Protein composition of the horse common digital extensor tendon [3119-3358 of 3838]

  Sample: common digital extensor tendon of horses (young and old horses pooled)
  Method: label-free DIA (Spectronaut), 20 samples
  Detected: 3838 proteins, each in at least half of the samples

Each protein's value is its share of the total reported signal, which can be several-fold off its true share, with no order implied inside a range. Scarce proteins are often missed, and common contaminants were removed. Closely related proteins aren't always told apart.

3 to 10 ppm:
  AAK1, AP2 associated kinase 1
  ABCB1, ATP binding cassette subfamily B member 1
  ABCC1, Multidrug resistance-associated protein 1
  ABCF2, ATP binding cassette subfamily F member 2
  ABHD10, Palmitoyl-protein thioesterase ABHD10, mitochondrial
  ABI2, Abl interactor 2
  ACAD8, Acyl-CoA dehydrogenase family member 8
  ACTR10, Actin related protein 10
  ADAL, Adenosine deaminase like
  AGFG1, ArfGAP with FG repeats 1
  AIF1L, Allograft inflammatory factor 1 like
  AKT1S1, AKT1 substrate 1
  ALDH18A1, Delta-1-pyrroline-5-carboxylate synthase
  ALDH1A3, Aldehyde dehydrogenase 1 family member A3
  ALDH1L2, 10-formyltetrahydrofolate dehydrogenase
  ALOX5, Arachidonate 5-lipoxygenase
  ANKS1A, Ankyrin repeat and sterile alpha motif domain containing 1A
  ANTXR1, ANTXR cell adhesion molecule 1
  APOB, Apolipoprotein B
  ARF1, ADP-ribosylation factor 1
  ARHGAP25, Rho GTPase activating protein 25
  ARHGEF12, Rho guanine nucleotide exchange factor 12
  ARHGEF7, Rho guanine nucleotide exchange factor 7
  ARMC6, Armadillo repeat containing 6
  ARMCX1, Armadillo repeat containing X-linked 1
  ASAP1, ArfGAP with SH3 domain, ankyrin repeat and PH domain 1
  ATXN2L, Ataxin 2 like
  BAG5, BAG family molecular chaperone regulator 5
  BCL2, Apoptosis regulator Bcl-2
  BET1, Bet1 golgi vesicular membrane trafficking protein
  BNIP2, BCL2 interacting protein 2
  C7H11orf58, Small acidic protein
  CAMK2G, calcium/calmodulin-dependent protein kinase
  CASP6, Caspase-6
  CASP7, Caspase 7
  CCDC141, Coiled-coil domain containing 141
  CDH1, Cadherin-1
  CLYBL, Citramalyl-CoA lyase
  CMTM7, CKLF like MARVEL transmembrane domain containing 7
  CNOT9, CCR4-NOT transcription complex subunit 9
  COBLL1, Cordon-bleu WH2 repeat protein like 1
  COL6A6, Collagen type VI alpha 6 chain
  COMMD3, COMM domain-containing protein 3
  COMMD6, COMM domain-containing protein 6
  COMMD9, COMM domain containing 9
  COX4I2, Cytochrome c oxidase subunit 4
  CPPED1, Serine/threonine-protein phosphatase CPPED1
  CRLF3, Cytokine receptor like factor 3
  CTDP1, RNA polymerase II subunit A C-terminal domain phosphatase
  CTSF, Cathepsin F
  CUL5, Cullin-5
  CYFIP2, Cytoplasmic FMR1-interacting protein
  DCAF8, DDB1 and CUL4 associated factor 8
  DCTN5, Dynactin subunit 5
  DDX21, RNA helicase
  DFFA, DNA fragmentation factor subunit alpha
  DHCR7, 7-dehydrocholesterol reductase
  DHRS1, Dehydrogenase/reductase 1
  DLGAP4, DLG associated protein 4
  DOCK1, Dedicator of cytokinesis 1
  DOCK11, Dedicator of cytokinesis 11
  DSC1, Desmocollin 1
  DUT, Deoxyuridine 5'-triphosphate nucleotidohydrolase
  EDC4, Enhancer of mRNA-decapping protein 4
  EHBP1L1, EH domain binding protein 1 like 1
  EIF2D, Eukaryotic translation initiation factor 2D
  EMC8, ER membrane protein complex subunit 8
  ENPP5, Ectonucleotide pyrophosphatase/phosphodiesterase family member 5
  ERAP2, Aminopeptidase
  ERG, ETS transcription factor ERG
  FADD, FAS-associated death domain protein
  FAF1, Fas associated factor 1
  FAM114A2, Family with sequence similarity 114 member A2
  FMR1, Fragile X messenger ribonucleoprotein 1
  FYN, Tyrosine-protein kinase
  GALNT2, Polypeptide N-acetylgalactosaminyltransferase
  GAPVD1, GTPase activating protein and VPS9 domains 1
  GAS2, Growth arrest specific 2
  GAS7, Growth arrest specific 7
  GGA3, Golgi associated, gamma adaptin ear containing, ARF binding protein 3
  GOLGB1, Golgin B1
  GOLIM4, Golgi integral membrane protein 4
  GON7, GON7 subunit of KEOPS complex
  GORASP1, Golgi reassembly stacking protein 1
  GSK3A, [tau protein] kinase
  HACD3, Very-long-chain (3R)-3-hydroxyacyl-CoA dehydratase
  HSPBP1, HSPA (Hsp70) binding protein 1
  HTRA2, HtrA serine peptidase 2
  IMPACT, Protein IMPACT
  ISY1, ISY1 splicing factor homolog
  ITGA11, Integrin subunit alpha 11
  ITGB3, Integrin beta
  ITSN2, Intersectin 2
  JAK1, Tyrosine-protein kinase
  KANK3, KN motif and ankyrin repeat domains 3
  KIAA1217, KIAA1217
  KPNA4, Karyopherin subunit alpha 4
  LDB3, LIM domain binding 3
  LECT2, Leukocyte cell derived chemotaxin 2
  LEMD3, LEM domain containing 3
  LOC100052081, GB1/RHD3-type G domain-containing protein
  LOC100057212, NADP-dependent oxidoreductase domain-containing protein
  LOC100062210, FAM21/CAPZIP domain-containing protein
  LOC100063474, VWFA domain-containing protein
  LOC111772382, Large ribosomal subunit protein uL1m
  LSM12, LSM12 homolog
  LUZP1, Leucine zipper protein 1
  MAGED2, MAGE family member D2
  MAN1A1, alpha-1,2-Mannosidase
  MASP2, MBL associated serine protease 2
  MCTS1, Malignant T-cell-amplified sequence
  MECR, Enoyl-[acyl-carrier-protein] reductase, mitochondrial
  METAP1, Methionine aminopeptidase
  MICOS10, MICOS complex subunit MIC10
  MIX23, Protein MIX23
  MRPL23, Large ribosomal subunit protein uL23m
  MRPL24, Large ribosomal subunit protein uL24m
  MRPL40, Large ribosomal subunit protein mL40
  MRPL9, Large ribosomal subunit protein bL9m
  MRPS23, Mitochondrial ribosomal protein S23
  MYEF2, Myelin expression factor 2
  NAA10, N-terminal amino-acid N(alpha)-acetyltransferase NatA
  NAA15, N-alpha-acetyltransferase 15, NatA auxiliary subunit
  NCOA5, Nuclear receptor coactivator 5
  NDUFC2, NADH dehydrogenase [ubiquinone] 1 subunit C2
  NDUFS6, NADH:ubiquinone oxidoreductase subunit S6
  NELFA, Negative elongation factor complex member A
  NELFCD, Negative elongation factor complex member C/D
  NLE1, Notchless protein homolog 1
  NOTCH2, Notch receptor 2
  NR2F2, COUP transcription factor 2
  NRIP2, Nuclear receptor interacting protein 2
  NRP2, Neuropilin
  NT5DC2, 5'-nucleotidase domain containing 2
  NUP133, Nucleoporin 133
  NUP58, Nucleoporin 58
  NUP62, Nucleoporin 62
  OAS1, 2'-5' oligoadenylate synthase
  OAS2, 2'-5' oligoadenylate synthase
  OSBPL8, Oxysterol-binding protein
  P3H4, Prolyl 3-hydroxylase family member 4 (inactive)
  PARP3, Poly [ADP-ribose] polymerase
  PCDHGC5, Protocadherin gamma subfamily C, 5
  PCSK1N, Proprotein convertase subtilisin/kexin type 1 inhibitor
  PCYOX1L, Prenylcysteine oxidase 1 like
  PDE12, Phosphodiesterase 12
  PHAX, Phosphorylated adapter RNA export protein
  PID1, Phosphotyrosine interaction domain containing 1
  PIP4K2A, Phosphatidylinositol 5-phosphate 4-kinase type-2 alpha
  PIP5K1A, Phosphatidylinositol-4-phosphate 5-kinase type 1 alpha
  PITRM1, Presequence protease, mitochondrial
  PLAT, t-plasminogen activator
  PLOD1, Procollagen-lysine,2-oxoglutarate 5-dioxygenase 1
  PNN, Pinin
  PPP1R9B, Protein phosphatase 1 regulatory subunit 9B
  PPP5C, Serine/threonine-protein phosphatase
  PRKAB2, Protein kinase AMP-activated non-catalytic subunit beta 2
  PRKD1, Serine/threonine-protein kinase
  PRRC2A, Proline rich coiled-coil 2A
  PSMD10, Proteasome 26S subunit, non-ATPase 10
  PSMG3, Proteasome assembly chaperone 3
  PSTPIP2, Proline-serine-threonine phosphatase interacting protein 2
  PTGES2, Prostaglandin E synthase 2
  PTGS1, Prostaglandin G/H synthase 1
  PTK7, Protein tyrosine kinase 7 (inactive)
  PTN, Pleiotrophin
  PUS7, Pseudouridine synthase 7
  RABGGTB, Rab geranylgeranyltransferase subunit beta
  RANBP6, RAN binding protein 6
  RASIP1, Ras interacting protein 1
  REELD1, Reeler domain containing 1
  RPIA, ribose-5-phosphate isomerase
  RRAGA, Ras-related GTP-binding protein
  RWDD1, RWD domain containing 1
  S100A1, Protein S100
  S100A16, Protein S100
  SAP30BP, SAP30 binding protein
  SASH1, SAM and SH3 domain containing 1
  SCAMP1, Secretory carrier-associated membrane protein
  SCAMP2, Secretory carrier-associated membrane protein
  SCRIB, Scribble planar cell polarity protein
  SDF4, 45 kDa calcium-binding protein
  SEC14L2, SEC14 like lipid binding 2
  SELENOO, Selenoprotein O
  SEMA3B, Semaphorin 3B
  SGCD, Sarcoglycan delta
  SHOC2, SHOC2 leucine rich repeat scaffold protein
  SKIC8, Superkiller complex protein 8
  SLC39A14, Metal cation symporter ZIP14
  SMS, Spermine synthase
  SON, SON DNA and RNA binding protein
  SP3, Sp3 transcription factor
  SPART, Spartin
  SPP1, Secreted phosphoprotein 1
  SRA1, Steroid receptor RNA activator 1
  SRP9, Signal recognition particle 9
  SSBP1, Single-stranded DNA-binding protein
  STAR, U6 snRNA-associated Sm-like protein LSm1
  STARD5, StAR related lipid transfer domain containing 5
  STEAP1, Ferric oxidoreductase domain-containing protein
  STX5, Syntaxin 5
  STXBP6, Syntaxin binding protein 6
  SVEP1, Sushi, von Willebrand factor type A, EGF and pentraxin domain containing 1
  SYNE1, Spectrin repeat containing nuclear envelope protein 1
  SYNE2, Spectrin repeat containing nuclear envelope protein 2
  TAOK3, Serine/threonine-protein kinase TAO3
  TBC1D5, TBC1 domain family member 5
  TBCA, Tubulin-specific chaperone A
  TEAD1, TEA domain transcription factor 1
  TGOLN2, Trans-golgi network protein 2
  THOC3, THO complex subunit 3
  THOC6, THO complex subunit 6
  TICAM2, Toll-like receptor adaptor molecule 2
  TM2D3, TM2 domain-containing protein 3
  TMEM205, Transmembrane protein 205
  TMX2, Thioredoxin-related transmembrane protein 2
  TNFAIP2, TNF alpha induced protein 2
  TOP1, DNA topoisomerase I
  TRAPPC1, Trafficking protein particle complex subunit
  TRAPPC6B, Trafficking protein particle complex subunit 6B
  TSPAN8, Tetraspanin
  TUBAL3, Tubulin alpha chain
  TULP3, TUB like protein 3
  TXNIP, Thioredoxin-interacting protein
  U2SURP, U2 snRNP associated SURP domain containing
  UACA, Uveal autoantigen with coiled-coil domains and ankyrin repeats
  UBA3, NEDD8-activating enzyme E1 catalytic subunit
  USP15, Ubiquitin carboxyl-terminal hydrolase
  USP8, Ubiquitin specific peptidase 8
  VAC14, Protein VAC14 homolog
  VAT1L, Vesicle amine transport 1 like
  VCPIP1, ubiquitinyl hydrolase 1
  VNN2, Vanin 2
  VPS16, Vacuolar protein sorting-associated protein 16 homolog
  WDR12, Ribosome biogenesis protein WDR12
  XPOT, Exportin-T
  ZC3HAV1L, Zinc finger CCCH-type containing, antiviral 1 like
  ZC3HC1, Zinc finger C3HC-type containing 1
  ZMPSTE24, CAAX prenyl protease
  ZNF326, DBIRD complex subunit ZNF326